**Polar metabolites of mouse liver after saline infusion, positive-mode LC-MS**

Livers were taken from adult mice that received retro-orbital saline infusions over two weeks as controls for an iron-overload model and were not irradiated. Tissue was extracted in cold methanol, acetonitrile and water and profiled by reversed-phase LC-MS in positive ion mode.

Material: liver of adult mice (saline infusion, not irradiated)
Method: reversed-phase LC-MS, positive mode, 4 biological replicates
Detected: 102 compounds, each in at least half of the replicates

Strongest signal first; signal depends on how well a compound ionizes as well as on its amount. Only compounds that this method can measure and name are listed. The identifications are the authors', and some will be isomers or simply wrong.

Glutathione; Valine; Nicotinamide; Leucine or Isoleucine; Alanine; Carnitine; Glutamine; 5-Oxoproline; Choline; Glutamic acid; Creatine; Proline; CAR 2:0; Lysine; Tyrosine; Phenylalanine; AMP; Histidine; Methionine; Tryptophan; Glycine.
Threonine; 5-Hydroxyisouric acid; Adenosine; CAR 4:0;OH; Dimethylglycine; CAR 3:0; Anthranilic acid; Ornithine; Cysteine; N-Acetylornithine; Adenine; Serine; Cysteinylglycine; Picolinic acid; S-Adenosylhomocysteine; Aspartic acid; gamma-Glutamylcysteine; CAR 4:0; N-Acetylcitrulline; Asparagine; Hypotaurine.
NAD+; CAR 4:0;DC; gamma-Glutamylputrescine; CAR 6:0; Creatinine; Uracil; CAR 5:0;OH; gamma-Glutamyl-gamma-aminobutyric acid; Acetylcholine; Guanidoacetic acid; Spermidine; Citrulline; Indole-3-acetaldehyde; Guanine; Sphingosine; N-Methylethanolamine phosphate; 6-Phosphogluconic acid; gamma-Glutamylalanine; Guanosine; Glucosamine; gamma-Oxalocrotonic acid.
5,6-Dihydrouracil; Cystathionine; Kynurenine; CAR 8:0; S-Adenosylmethionine; Phosphoserine; 5-Hydroxyindoleacetic acid; CoA 18:2; Serotonin; Tetrahydrofolic acid; Indoxyl; Pantetheine 4'-phosphate; Methionine sulfoxide; CAR 20:4; Pyridoxamine 5'-phosphate; gamma-Glutamylglutamine; Indole; Allantoic acid; Carnosine; CAR 16:0; CMP.
Epinephrine; NADH; FMN; CAR 10:1; CAR 18:1; Indole-3-acetic acid; UDP; CAR 16:1; Inositol pentakisphosphate; Spermine; Putrescine; CAR 18:2;OH; CAR 14:0; Argininosuccinic acid; CAR 14:1; CAR 6:0;DC; Cytosine; Pantetheine.

Glutathione heads the list, followed by branched-chain and other free amino acids, nicotinamide, carnitine and choline, as expected for a metabolically active, antioxidant-rich organ. Short-chain acylcarnitines such as acetylcarnitine (CAR 2:0) rank well above the long-chain species.